**Tb927.1.4500 SNARE associated Golgi protein, putative in Trypanosoma brucei**

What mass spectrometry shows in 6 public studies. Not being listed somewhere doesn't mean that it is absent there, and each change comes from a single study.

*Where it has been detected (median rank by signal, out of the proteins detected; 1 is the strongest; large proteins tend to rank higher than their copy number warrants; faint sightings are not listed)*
- bloodstream-form parasites (Trypanosoma brucei brucei with Mus musculus): rank 1400 of 5300 (1 study)
- bloodstream form: rank 1800 of 3900 (1 study)
- cultured cells: rank 2000 of 3600 (4 studies, 1600 to 2500)